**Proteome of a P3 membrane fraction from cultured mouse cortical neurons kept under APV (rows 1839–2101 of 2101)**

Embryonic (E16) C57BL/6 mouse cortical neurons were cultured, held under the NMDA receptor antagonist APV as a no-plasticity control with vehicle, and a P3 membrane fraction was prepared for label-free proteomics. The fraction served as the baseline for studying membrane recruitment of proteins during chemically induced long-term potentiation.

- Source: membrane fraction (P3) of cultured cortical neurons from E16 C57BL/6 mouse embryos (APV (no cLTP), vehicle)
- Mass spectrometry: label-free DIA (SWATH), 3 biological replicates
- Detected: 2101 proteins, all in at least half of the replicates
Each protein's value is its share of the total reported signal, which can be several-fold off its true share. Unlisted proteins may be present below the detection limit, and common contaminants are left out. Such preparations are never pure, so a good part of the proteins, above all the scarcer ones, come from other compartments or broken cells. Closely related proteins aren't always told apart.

Cell adhesion molecule 4 (Cadm4): 43 ppm, usual location: membrane; Fatty acyl-CoA reductase 1 (Far1): 43 ppm, usual location: peroxisome; 3-keto-steroid reductase/17-beta-hydroxysteroid dehydrogenase 7 (Hsd17b7): 43 ppm, usual location: endoplasmic reticulum; Short-chain specific acyl-CoA dehydrogenase, mitochondrial (Acads): 43 ppm, usual location: mitochondrion; Glutamate--cysteine ligase catalytic subunit (Gclc): 43 ppm, found in 2 of 3; Copper transport protein ATOX1 (Atox1): 43 ppm, found in 2 of 3; Protein phosphatase 1B (Ppm1b/Ppm1a): 43 ppm, found in 2 of 3, usual location: cytoplasm and cytosol; UBX domain-containing protein 1 (Ubxn1): 43 ppm, found in 2 of 3, usual location: cytoplasm; Phospholipid phosphatase-related protein type 3 (Plppr3): 43 ppm, found in 2 of 3, usual location: membrane; Melanoma-associated antigen E1 (Magee1): 43 ppm, found in 2 of 3, usual location: cytoplasm and perinuclear region; Lysophospholipid acyltransferase LPCAT4 (Lpcat4): 42 ppm, found in 2 of 3, usual location: endoplasmic reticulum; Small nuclear ribonucleoprotein Sm D2 (Snrpd2): 42 ppm, found in 2 of 3, usual location: cytoplasm and cytosol; FXYD domain-containing ion transport regulator 6 (Fxyd6): 42 ppm, usual location: cell membrane; Agrin (Agrn): 42 ppm, found in 2 of 3, usual location: synapse and cell membrane; Phosphatidylinositol 3,4,5-trisphosphate 3-phosphatase and dual-specificity protein phosphatase PTEN (Pten): 42 ppm, found in 2 of 3, usual location: cytoplasm and nucleus; High affinity cationic amino acid transporter 1 (Slc7a1): 42 ppm, found in 2 of 3, usual location: cell membrane; Decreased expression in renal and prostate cancer protein (Derpc): 42 ppm, found in 2 of 3, usual location: nucleus; STARD3 N-terminal-like protein (Stard3nl): 42 ppm, found in 2 of 3, usual location: late endosome membrane; Delta-aminolevulinic acid dehydratase (Alad): 41 ppm, found in 2 of 3, usual location: cytoplasm and cytosol; 1-acyl-sn-glycerol-3-phosphate acyltransferase delta (Agpat4): 41 ppm, usual location: endoplasmic reticulum; Serine/threonine-protein kinase MRCK beta (Cdc42bpb): 41 ppm, found in 2 of 3, usual location: cytoplasm and cell membrane; Ganglioside-induced differentiation-associated protein 1-like 1 (Gdap1l1): 41 ppm, found in 2 of 3; Nitric oxide synthase 1 (Nos1): 41 ppm, found in 2 of 3, usual location: cell membrane and sarcolemma; Putative phospholipase B-like 2 (Plbd2): 41 ppm, found in 2 of 3, usual location: lysosome; Transmembrane protein 14C (Tmem14c): 41 ppm, found in 2 of 3, usual location: mitochondrion; Epsin-2 (Epn2): 41 ppm, found in 2 of 3, usual location: cytoplasm; E3 ubiquitin-protein ligase TRIP12 (Trip12): 41 ppm, usual location: nucleus and nucleoplasm; D-aminoacyl-tRNA deacylase 1 (Dtd1): 41 ppm, found in 2 of 3, usual location: nucleus and cytoplasm; DNA replication licensing factor MCM7 (Mcm7): 41 ppm, usual location: nucleus and chromosome; Acyl-CoA-binding domain-containing protein 6 (Acbd6): 41 ppm, usual location: cytoplasm and nucleus.
Splicing factor 3A subunit 1 (Sf3a1): 41 ppm, found in 2 of 3, usual location: nucleus; Glucosamine-6-phosphate deaminase 1 (Gnpda1): 41 ppm, found in 2 of 3, usual location: cytoplasm; Zinc transporter ZIP10 (Slc39a10): 41 ppm, found in 2 of 3, usual location: cell membrane and apical cell membrane; F-box only protein 2 (Fbxo2): 40 ppm, found in 2 of 3, usual location: cytoplasm and microsome membrane; Dynamin-like GTPase OPA1, mitochondrial (Opa1): 40 ppm, found in 2 of 3, usual location: mitochondrion; E3 ubiquitin-protein ligase synoviolin (Syvn1): 40 ppm, found in 2 of 3, usual location: endoplasmic reticulum; GMP reductase 1 (Gmpr): 40 ppm, found in 2 of 3; RNA-binding protein Raly (Raly): 40 ppm, found in 2 of 3, usual location: nucleus; Small nuclear ribonucleoprotein Sm D1 (Snrpd1): 40 ppm, found in 2 of 3, usual location: cytoplasm and cytosol; Ras-related protein Rab-33B (Rab33b): 40 ppm, usual location: Golgi and preautophagosomal structure membrane; Connector enhancer of kinase suppressor of ras 2 (Cnksr2): 40 ppm, found in 2 of 3, usual location: cytoplasm and membrane; Pyridoxal kinase (Pdxk): 40 ppm, found in 2 of 3, usual location: cytoplasm and cytosol; Gamma-aminobutyric acid receptor subunit alpha-3 (Gabra3): 40 ppm, found in 2 of 3, usual location: postsynaptic cell membrane and cell membrane; Putative RNA-binding protein Luc7-like 1 (Luc7l): 40 ppm, found in 2 of 3; Tyrosine-protein phosphatase non-receptor type 9 (Ptpn9): 39 ppm, found in 2 of 3, usual location: cytoplasm; RNA-binding protein 12 (Rbm12): 39 ppm, found in 2 of 3, usual location: nucleus; COMM domain-containing protein 7 (Commd7): 39 ppm, usual location: cytoplasmic vesicle; Autophagy-related protein 9A (Atg9a): 39 ppm, found in 2 of 3, usual location: preautophagosomal structure membrane and cytoplasmic vesicle; Cation-independent mannose-6-phosphate receptor (Igf2r): 39 ppm, found in 2 of 3, usual location: Golgi and endosome membrane; Annexin A2 (Anxa2): 39 ppm, found in 2 of 3, usual location: secreted and extracellular space; PH and SEC7 domain-containing protein 1 (Psd): 39 ppm, found in 2 of 3, usual location: cell membrane and cell projection; Ras-related protein Rab-22A (Rab22a/Rab31): 39 ppm, found in 2 of 3, usual location: endosome membrane and cell membrane; Tectonin beta-propeller repeat-containing protein 1 (Tecpr1): 39 ppm, found in 2 of 3, usual location: cytoplasmic vesicle and autophagosome membrane; Endothelial differentiation-related factor 1 (Edf1): 38 ppm, found in 2 of 3, usual location: cytoplasm and nucleus; Serine/threonine-protein phosphatase PP1-gamma catalytic subunit (Ppp1cc): 38 ppm, found in 2 of 3, usual location: cytoplasm and nucleus; ADP-ribosylation factor-like protein 15 (Arl15): 38 ppm, found in 2 of 3; Disks large homolog 4 (Dlg4): 38 ppm, found in 2 of 3, usual location: cell membrane and postsynaptic density; DnaJ homolog subfamily C member 2 (Dnajc2): 38 ppm, found in 2 of 3, usual location: nucleus and cytoplasm; Proton-coupled amino acid transporter 1 (Slc36a1): 38 ppm, usual location: cell membrane and apical cell membrane; Glomulin (Glmn): 38 ppm, found in 2 of 3.
Exocyst complex component 3 (Exoc3): 38 ppm, found in 2 of 3, usual location: cytoplasm and perinuclear region; TRPM8 channel-associated factor 1 (Tcaf1): 37 ppm, usual location: cell membrane; NADH dehydrogenase [ubiquinone] 1 alpha subcomplex subunit 9, mitochondrial (Ndufa9): 37 ppm, found in 2 of 3, usual location: mitochondrion; Protein-L-isoaspartate(D-aspartate) O-methyltransferase (Pcmt1): 37 ppm, found in 2 of 3, usual location: cytoplasm and cytosol; Grancalcin (Gca): 37 ppm, found in 2 of 3, usual location: cytoplasm and cytoplasmic granule membrane; Golgi reassembly-stacking protein 2 (Gorasp2): 37 ppm, found in 2 of 3, usual location: Golgi and endoplasmic reticulum; Cyclin-dependent kinase-like 5 (Cdkl5): 37 ppm, found in 2 of 3, usual location: nucleus and cytoplasm; Exostosin-like 2 (Extl2): 37 ppm, found in 2 of 3, usual location: endoplasmic reticulum; FACT complex subunit SSRP1 (Ssrp1): 37 ppm, usual location: nucleus and chromosome; E3 ubiquitin-protein ligase TRIM9 (Trim9): 37 ppm, found in 2 of 3, usual location: cytoplasm and cell projection; Protein VAC14 homolog (Vac14): 37 ppm, found in 2 of 3, usual location: endosome membrane and microsome membrane; Large ribosomal subunit protein bL12m (Mrpl12): 37 ppm, found in 2 of 3, usual location: mitochondrion; Putative ATP-dependent RNA helicase DHX57 (Dhx57): 37 ppm; VPS9 domain-containing protein 1 (Vps9d1): 36 ppm, found in 2 of 3; Ribosomal protein eL22-like 1 (Rpl22l1): 36 ppm, found in 2 of 3; Zinc finger protein 990 (Zfp990): 36 ppm, found in 2 of 3; Alanyl-tRNA editing protein Aarsd1 (Aarsd1): 36 ppm, found in 2 of 3, usual location: cytoplasm; Calumenin (Calu): 36 ppm, found in 2 of 3, usual location: endoplasmic reticulum and Golgi; NEDD8-activating enzyme E1 catalytic subunit (Uba3): 36 ppm, found in 2 of 3; Exocyst complex component 6B (Exoc6b): 36 ppm; Protein ERGIC-53 (Lman1): 36 ppm, found in 2 of 3, usual location: endoplasmic reticulum and Golgi; Poly(U)-binding-splicing factor PUF60 (Puf60): 36 ppm, found in 2 of 3, usual location: nucleus; SNARE-associated protein Snapin (Snapin): 35 ppm, found in 2 of 3, usual location: membrane and cytoplasm; CCHC-type zinc finger nucleic acid binding protein (Cnbp): 35 ppm, found in 2 of 3, usual location: nucleus and cytoplasm; Leucine-rich glioma-inactivated protein 1 (Lgi1): 35 ppm, found in 2 of 3, usual location: secreted and synapse; GTP-binding protein 1 (Gtpbp1): 35 ppm, found in 2 of 3, usual location: cytoplasm; Platelet-activating factor acetylhydrolase (Pla2g7): 35 ppm, found in 2 of 3, usual location: secreted and extracellular space; Aldehyde dehydrogenase 1A1 (Aldh1a1): 35 ppm, usual location: cytoplasm and cytosol; Thymocyte nuclear protein 1 (Thyn1): 35 ppm, found in 2 of 3, usual location: nucleus; Disabled homolog 2-interacting protein (Dab2ip): 35 ppm, found in 2 of 3, usual location: cytoplasm and cell membrane.
E3 ubiquitin-protein ligase Itchy (Itch): 34 ppm, found in 2 of 3, usual location: cell membrane and cytoplasm; Nuclear protein localization protein 4 homolog (Nploc4): 34 ppm, found in 2 of 3, usual location: cytoplasm and cytosol; FACT complex subunit SPT16 (Supt16h): 34 ppm, usual location: nucleus and chromosome; Tetratricopeptide repeat protein 1 (Ttc1): 34 ppm, found in 2 of 3; Plectin (Plec): 34 ppm, found in 2 of 3, usual location: cytoplasm and cytoskeleton; Serine/threonine-protein kinase WNK2 (Wnk2): 34 ppm, found in 2 of 3, usual location: cytoplasm and cell membrane; Thioredoxin reductase-like selenoprotein T (Selenot): 34 ppm, found in 2 of 3, usual location: endoplasmic reticulum; Voltage-dependent calcium channel gamma-8 subunit (Cacng8): 34 ppm, found in 2 of 3, usual location: cell membrane and postsynaptic density membrane; Cysteine-rich protein 2 (Crip2): 34 ppm, found in 2 of 3; COMM domain-containing protein 5 (Commd5): 34 ppm, found in 2 of 3, usual location: nucleus and cytoplasm; GPI-anchor transamidase component PIGS (Pigs): 34 ppm, found in 2 of 3, usual location: endoplasmic reticulum; Disintegrin and metalloproteinase domain-containing protein 10 (Adam10): 34 ppm, found in 2 of 3, usual location: cell membrane and Golgi; Misshapen-like kinase 1 (Mink1): 33 ppm, found in 2 of 3, usual location: cytoplasm and postsynaptic density; Conserved oligomeric Golgi complex subunit 8 (Cog8): 33 ppm, found in 2 of 3, usual location: Golgi; Putative RNA-binding protein Luc7-like 2 (Luc7l2): 33 ppm, usual location: nucleus and nucleoplasm; Protein mago nashi homolog (Magoh/Magohb): 32 ppm, found in 2 of 3, usual location: nucleus and cytoplasm; Syndetin (Vps50): 32 ppm, found in 2 of 3, usual location: recycling endosome and membrane; Gamma-aminobutyric acid type B receptor subunit 1 (Gabbr1): 32 ppm, usual location: cell membrane and postsynaptic cell membrane; Lon protease homolog 2, peroxisomal (Lonp2): 32 ppm, found in 2 of 3, usual location: peroxisome; Actin-binding protein WASF3 (Wasf3): 32 ppm, found in 2 of 3, usual location: cytoplasm and cytoskeleton; Multivesicular body subunit 12B (Mvb12b): 32 ppm, found in 2 of 3, usual location: endosome and late endosome membrane; Roundabout homolog 2 (Robo2): 32 ppm, found in 2 of 3, usual location: membrane; Conserved oligomeric Golgi complex subunit 4 (Cog4): 32 ppm, usual location: cytoplasm and cytosol; Transmembrane protein 254 (Tmem254): 32 ppm, found in 2 of 3, usual location: membrane; Glycine dehydrogenase (decarboxylating), mitochondrial (Gldc): 31 ppm, found in 2 of 3, usual location: mitochondrion; Large ribosomal subunit protein uL4m (Mrpl4): 31 ppm, found in 2 of 3, usual location: mitochondrion; Kinesin-associated protein 3 (Kifap3): 31 ppm, found in 2 of 3; Girdin (Ccdc88a): 31 ppm, found in 2 of 3, usual location: cell membrane and cytoplasm; Vinculin (Vcl): 31 ppm, found in 2 of 3, usual location: cell membrane and cell junction; Kinesin-like protein KIF21A (Kif21a): 30 ppm, found in 2 of 3, usual location: cytoplasm and cytoskeleton.
Dynein light chain Tctex-type 3 (Dynlt3): 30 ppm, usual location: nucleus and cytoplasm; Polypyrimidine tract-binding protein 1 (Ptbp1): 30 ppm, found in 2 of 3, usual location: nucleus; Dolichyl-diphosphooligosaccharide--protein glycosyltransferase subunit STT3A (Stt3a): 30 ppm, found in 2 of 3, usual location: endoplasmic reticulum; BRISC complex subunit Abraxas 2 (Abraxas2): 30 ppm, found in 2 of 3, usual location: cytoplasm and nucleus; Rap1 GTPase-activating protein 2 (Rap1gap2): 30 ppm, found in 2 of 3, usual location: cytoplasm; Desumoylating isopeptidase 1 (Desi1): 30 ppm, found in 2 of 3, usual location: cytoplasm and nucleus; Mapk-regulated corepressor-interacting protein 1 (Mcrip1): 30 ppm, found in 2 of 3, usual location: nucleus and cytoplasm; WAS/WASL-interacting protein family member 3 (Wipf3): 30 ppm, found in 2 of 3, usual location: cytoplasm; Volume-regulated anion channel subunit LRRC8A (Lrrc8a): 30 ppm, usual location: cell membrane and lysosome; Synaptotagmin-7 (Syt7): 30 ppm, found in 2 of 3, usual location: cell membrane and presynaptic cell membrane; Superoxide dismutase [Mn], mitochondrial (Sod2): 29 ppm, found in 2 of 3, usual location: mitochondrion; Lysine-specific histone demethylase 1A (Kdm1a): 29 ppm, found in 2 of 3, usual location: nucleus and chromosome; Large ribosomal subunit protein mL45 (Mrpl45): 29 ppm, found in 2 of 3, usual location: mitochondrion; DDB1- and CUL4-associated factor 8 (Dcaf8): 29 ppm, found in 2 of 3, usual location: nucleus and cytoplasm; RNA binding motif protein, X-linked-like-1 (Rbmxl1): 29 ppm, found in 2 of 3, usual location: nucleus; DnaJ homolog subfamily B member 1 (Dnajb1): 29 ppm, found in 2 of 3, usual location: cytoplasm and nucleus; DnaJ homolog subfamily B member 5 (Dnajb5): 29 ppm, found in 2 of 3; Ubiquitin-fold modifier 1 (Ufm1): 29 ppm, found in 2 of 3, usual location: nucleus and cytoplasm; Probable E3 ubiquitin-protein ligase IRF2BPL (Irf2bpl): 29 ppm, usual location: nucleus; Copine-7 (Cpne7): 29 ppm, found in 2 of 3, usual location: cytoplasm and nucleus; Glutamine amidotransferase-like class 1 domain-containing protein 1 (Gatd1): 28 ppm, found in 2 of 3, usual location: secreted and early endosome; PEST proteolytic signal-containing nuclear protein (Pcnp): 28 ppm, found in 2 of 3, usual location: nucleus; Neudesin (Nenf): 28 ppm, found in 2 of 3, usual location: secreted and extracellular space; Nuclear cap-binding protein subunit 1 (Ncbp1): 28 ppm, found in 2 of 3, usual location: nucleus and cytoplasm; Protein sel-1 homolog 1 (Sel1l): 28 ppm, found in 2 of 3, usual location: endoplasmic reticulum; Acetyl-coenzyme A synthetase, cytoplasmic (Acss2): 28 ppm, usual location: cytoplasm and cytosol; SRSF protein kinase 1 (Srpk1): 28 ppm, found in 2 of 3, usual location: cytoplasm and nucleus; Receptor-type tyrosine-protein phosphatase N2 (Ptprn2): 28 ppm, found in 2 of 3, usual location: cytoplasmic vesicle and secretory vesicle membrane; Superkiller complex protein 3 (Skic3): 28 ppm, found in 2 of 3, usual location: cytoplasm and nucleus; STE20/SPS1-related proline-alanine-rich protein kinase (Stk39): 28 ppm, found in 2 of 3, usual location: cytoplasm and nucleus.
E3 UFM1-protein ligase 1 (Ufl1): 27 ppm, found in 2 of 3, usual location: endoplasmic reticulum and cytoplasm; Ral GTPase-activating protein subunit alpha-1 (Ralgapa1): 27 ppm, usual location: cytoplasm and nucleus; Rho guanine nucleotide exchange factor 12 (Arhgef12): 27 ppm, found in 2 of 3, usual location: cytoplasm and membrane; Exocyst complex component 7 (Exoc7): 27 ppm, found in 2 of 3, usual location: cytoplasm and cytosol; Clathrin interactor 1 (Clint1): 27 ppm, found in 2 of 3, usual location: cytoplasm and perinuclear region; Alpha-N-acetylglucosaminidase (Naglu): 27 ppm, found in 2 of 3; Transmembrane 7 superfamily member 3 (Tm7sf3): 27 ppm, found in 2 of 3, usual location: cell membrane; Endosome/lysosome-associated apoptosis and autophagy regulator family member 2 (Elapor2): 27 ppm, found in 2 of 3, usual location: cell membrane; Kinesin-like protein KIF14 (Kif14/Stard9): 27 ppm, found in 2 of 3, usual location: nucleus and cytoplasm; Sorting and assembly machinery component 50 homolog (Samm50): 27 ppm, found in 2 of 3, usual location: mitochondrion and cytoplasm; Heterogeneous nuclear ribonucleoprotein H3 (Hnrnph3): 27 ppm, found in 2 of 3; E3 ubiquitin-protein ligase HECW2 (Hecw2): 27 ppm, usual location: cytoplasm and cytoskeleton; Uroporphyrinogen-III synthase (Uros): 27 ppm, found in 2 of 3, usual location: cytoplasm and cytosol; Aldehyde dehydrogenase X, mitochondrial (Aldh1b1): 26 ppm, found in 2 of 3, usual location: mitochondrion; CUGBP Elav-like family member 3 (Celf3): 26 ppm, found in 2 of 3, usual location: nucleus and cytoplasm; Ran-binding protein 3 (Ranbp3): 26 ppm, found in 2 of 3, usual location: cytoplasm and nucleus; PEX5-related protein (Pex5l): 26 ppm, found in 2 of 3, usual location: cytoplasm and membrane; Small ribosomal subunit protein mS34 (Mrps34): 26 ppm, found in 2 of 3, usual location: mitochondrion; Signal recognition particle subunit SRP72 (Srp72): 26 ppm, found in 2 of 3; Annexin A3 (Anxa3): 26 ppm, found in 2 of 3; Protein HID1 (Hid1): 26 ppm, found in 2 of 3, usual location: cytoplasm and Golgi; Huntingtin-interacting protein K (Hypk): 26 ppm, found in 2 of 3, usual location: nucleus and cytoplasm; Calmodulin-regulated spectrin-associated protein 2 (Camsap2): 26 ppm, found in 2 of 3, usual location: cytoplasm and cytoskeleton; DAZ-associated protein 1 (Dazap1): 25 ppm, found in 2 of 3, usual location: cytoplasm and nucleus; Rho GTPase-activating protein 44 (Arhgap44): 25 ppm, found in 2 of 3, usual location: cell projection and dendritic spine; Disks large-associated protein 4 (Dlgap4): 25 ppm, found in 2 of 3, usual location: membrane; SH3 and multiple ankyrin repeat domains protein 3 (Shank3): 25 ppm, found in 2 of 3, usual location: cytoplasm and synapse; Prolyl 4-hydroxylase subunit alpha-1 (P4ha1): 25 ppm, found in 2 of 3, usual location: endoplasmic reticulum; CAP-Gly domain-containing linker protein 1 (Clip1): 24 ppm, found in 2 of 3, usual location: cytoplasm and cytoskeleton; Prenylated Rab acceptor protein 1 (Rabac1): 24 ppm, found in 2 of 3, usual location: cell membrane and cytoplasm.
Pre-mRNA-processing factor 6 (Prpf6): 24 ppm, usual location: nucleus and nucleoplasm; Ras GTPase-activating-like protein IQGAP2 (Iqgap2): 24 ppm, found in 2 of 3; Myotrophin (Mtpn): 23 ppm, found in 2 of 3, usual location: cytoplasm and nucleus; Plexin-A2 (Plxna2): 23 ppm, found in 2 of 3, usual location: cell membrane; Teneurin-4 (Tenm4/Tenm1/Tenm3): 23 ppm, found in 2 of 3, usual location: cell membrane and cell projection; Phosphomevalonate kinase (Pmvk): 23 ppm, found in 2 of 3, usual location: cytoplasm and cytosol; Pericentriolar material 1 protein (Pcm1): 23 ppm, found in 2 of 3, usual location: cytoplasm and cytoskeleton; Adapter Sh3bgrl (Sh3bgrl): 23 ppm, found in 2 of 3, usual location: cytoplasm and cytosol; Proto-oncogene tyrosine-protein kinase Src (Src): 23 ppm, found in 2 of 3, usual location: cell membrane and mitochondrion; SR-related and CTD-associated factor 8 (Scaf8): 23 ppm, found in 2 of 3, usual location: nucleus; Phosphoribosylformylglycinamidine synthase (Pfas): 23 ppm, found in 2 of 3, usual location: cytoplasm; Ubiquitin-like-conjugating enzyme ATG3 (Atg3): 22 ppm, found in 2 of 3, usual location: cytoplasm; Copine-3 (Cpne3): 22 ppm, found in 2 of 3, usual location: nucleus and cytoplasm; Focal adhesion kinase 1 (Ptk2): 22 ppm, found in 2 of 3, usual location: cell junction and focal adhesion; WD repeat-containing protein 11 (Wdr11): 22 ppm, found in 2 of 3, usual location: cytoplasm and cytoskeleton; F-actin-uncapping protein LRRC16A (Carmil1): 22 ppm, found in 2 of 3, usual location: cytoplasm and cytoskeleton; Mitotic checkpoint protein BUB3 (Bub3): 21 ppm, found in 2 of 3, usual location: nucleus and chromosome; Ras-related protein Rap-1A (Rap1a): 21 ppm, found in 2 of 3, usual location: cell membrane and cell junction; Prolyl endopeptidase-like (Prepl): 21 ppm, found in 2 of 3, usual location: cytoplasm and cytosol; H(+)/Cl(-) exchange transporter 3 (Clcn3/Clcn4): 21 ppm, found in 2 of 3, usual location: cytoplasmic vesicle and secretory vesicle membrane; Ectonucleoside triphosphate diphosphohydrolase 6 (Entpd6): 21 ppm, found in 2 of 3, usual location: Golgi and secreted; Pyrroline-5-carboxylate reductase 2 (Pycr2): 21 ppm, found in 2 of 3, usual location: cytoplasm and mitochondrion; Protein YIPF1 (Yipf1): 21 ppm, found in 2 of 3, usual location: Golgi and late endosome membrane; Proteasome inhibitor PI31 subunit (Psmf1): 21 ppm, found in 2 of 3, usual location: cytoplasm and endoplasmic reticulum; Breakpoint cluster region protein (Bcr): 21 ppm, found in 2 of 3, usual location: postsynaptic density and cell projection; Serine/threonine-protein phosphatase 2A 55 kDa regulatory subunit B delta isoform (Ppp2r2d): 21 ppm, found in 2 of 3, usual location: cytoplasm; Aquaporin-4 (Aqp4): 20 ppm, found in 2 of 3, usual location: cell membrane and basolateral cell membrane; Programmed cell death protein 5 (Pdcd5): 20 ppm, found in 2 of 3; Gamma-glutamyl hydrolase (Ggh): 20 ppm, found in 2 of 3, usual location: secreted and extracellular space; Translocation protein SEC62 (Sec62): 20 ppm, found in 2 of 3, usual location: endoplasmic reticulum.
Protein enabled homolog (Enah): 20 ppm, usual location: cytoplasm and cytoskeleton; Mitochondrial carrier homolog 1 (Mtch1): 20 ppm, found in 2 of 3, usual location: mitochondrion; Proteasome assembly chaperone 2 (Psmg2): 20 ppm, found in 2 of 3, usual location: nucleus; Catechol O-methyltransferase (Comt): 20 ppm, found in 2 of 3, usual location: cytoplasm and cell membrane; Aftiphilin (Aftph): 19 ppm, found in 2 of 3, usual location: cytoplasm and perinuclear region; ELMO domain-containing protein 1 (Elmod1): 19 ppm, found in 2 of 3; Protein kinase C and casein kinase substrate in neurons protein 2 (Pacsin2): 19 ppm, found in 2 of 3, usual location: cytoplasm and cytoskeleton; Aldehyde dehydrogenase family 3 member A2 (Aldh3a2): 19 ppm, found in 2 of 3, usual location: membrane and microsome membrane; Aminomethyltransferase, mitochondrial (Amt): 19 ppm, found in 2 of 3, usual location: mitochondrion; Actin-related protein 2/3 complex subunit 1B (Arpc1b): 19 ppm, found in 2 of 3, usual location: cytoplasm and cytoskeleton; Ran-binding protein 10 (Ranbp10): 19 ppm, found in 2 of 3, usual location: cytoplasm and nucleus; ADP-ribosylation factor-like protein 2 (Arl2): 19 ppm, found in 2 of 3, usual location: mitochondrion and cytoplasm; RNA-binding protein 14 (Rbm14): 18 ppm, found in 2 of 3, usual location: nucleus and nucleolus; Ras-related protein Rab-9B (Rab9b): 18 ppm, found in 2 of 3, usual location: cell membrane and cytoplasmic vesicle; BUB3-interacting and GLEBS motif-containing protein ZNF207 (Znf207): 18 ppm, found in 2 of 3, usual location: nucleus and chromosome; Dipeptidyl peptidase 9 (Dpp9): 18 ppm, found in 2 of 3, usual location: cytoplasm and cytosol; 40-kDa huntingtin-associated protein (F8a1): 17 ppm, usual location: cytoplasm and nucleus; Kinectin (Ktn1): 17 ppm, found in 2 of 3, usual location: endoplasmic reticulum; N-alpha-acetyltransferase 20 (Naa20): 17 ppm, found in 2 of 3, usual location: cytoplasm and nucleus; Sideroflexin-5 (Sfxn5): 17 ppm, found in 2 of 3, usual location: mitochondrion; NAC-alpha domain-containing protein 1 (Nacad): 16 ppm, found in 2 of 3, usual location: cytoplasm and nucleus; Calcium-binding and coiled-coil domain-containing protein 1 (Calcoco1): 16 ppm, found in 2 of 3, usual location: cytoplasm and nucleus; Tubulin--tyrosine ligase (Ttl): 16 ppm, found in 2 of 3; Proliferating cell nuclear antigen (Pcna): 16 ppm, found in 2 of 3, usual location: nucleus; Solute carrier family 23 member 2 (Slc23a2): 16 ppm, found in 2 of 3, usual location: cell membrane; Transgelin-2 (Tagln2): 16 ppm, found in 2 of 3; Acylamino-acid-releasing enzyme (Apeh): 15 ppm, usual location: cytoplasm; Cadherin EGF LAG seven-pass G-type receptor 2 (Celsr2): 15 ppm, found in 2 of 3, usual location: cell membrane; Retinal rod rhodopsin-sensitive cGMP 3',5'-cyclic phosphodiesterase subunit delta (Pde6d): 15 ppm, found in 2 of 3, usual location: cytoplasm and cytosol; Complex I assembly factor ACAD9, mitochondrial (Acad9): 15 ppm, found in 2 of 3, usual location: mitochondrion.
HBS1-like protein (Hbs1l): 15 ppm, found in 2 of 3, usual location: cytoplasm; B-cell receptor-associated protein 31 (Bcap31): 14 ppm, found in 2 of 3, usual location: endoplasmic reticulum; Oligosaccharyltransferase complex subunit OSTC (Ostc): 14 ppm, found in 2 of 3, usual location: endoplasmic reticulum and membrane; Tudor-interacting repair regulator protein (Nudt16l1): 14 ppm, found in 2 of 3, usual location: nucleus; Large ribosomal subunit protein uL14m (Mrpl14): 13 ppm, found in 2 of 3, usual location: mitochondrion; Ephrin-B1 (Efnb1): 13 ppm, found in 2 of 3, usual location: cell membrane and membrane raft; RNA cytosine C(5)-methyltransferase NSUN2 (Nsun2): 13 ppm, usual location: nucleus and nucleolus; Tropomyosin alpha-1 chain (Tpm1): 13 ppm, found in 2 of 3, usual location: cytoplasm and cytoskeleton; Protein FAM91A1 (Fam91a1): 12 ppm, found in 2 of 3, usual location: Golgi and cytoplasmic vesicle; 5'-AMP-activated protein kinase catalytic subunit alpha-2 (Prkaa2): 12 ppm, found in 2 of 3, usual location: cytoplasm and nucleus; Syntaxin-binding protein 5-like (Stxbp5l): 12 ppm, found in 2 of 3, usual location: cytoplasm and cell membrane; Voltage-dependent L-type calcium channel subunit beta-4 (Cacnb4/Cacnb1): 12 ppm, found in 2 of 3; ATP-dependent DNA/RNA helicase DHX36 (Dhx36): 12 ppm, found in 2 of 3, usual location: nucleus and cytoplasm; DCN1-like protein 1 (Dcun1d1): 12 ppm, found in 2 of 3, usual location: nucleus and cytoplasm; Proton myo-inositol cotransporter (Slc2a13): 11 ppm, found in 2 of 3, usual location: cell membrane; Ankyrin repeat and MYND domain-containing protein 2 (Ankmy2): 11 ppm, found in 2 of 3, usual location: cell projection and cilium; Transforming growth factor-beta receptor-associated protein 1 (Tgfbrap1): 11 ppm, found in 2 of 3, usual location: cytoplasm and early endosome; Protein stum homolog (Stum): 11 ppm, found in 2 of 3, usual location: membrane; Enhancer of mRNA-decapping protein 3 (Edc3): 10 ppm, found in 2 of 3, usual location: cytoplasm and p-body; Chromatin target of PRMT1 protein (Chtop): 9.3 ppm, found in 2 of 3, usual location: nucleus and nucleolus; Small ribosomal subunit protein mS23 (Mrps23): 8.7 ppm, found in 2 of 3, usual location: mitochondrion; Alkyldihydroxyacetonephosphate synthase, peroxisomal (Agps): 8.4 ppm, found in 2 of 3, usual location: peroxisome; Steryl-sulfatase (Sts): 7.1 ppm, found in 2 of 3, usual location: microsome membrane and endoplasmic reticulum.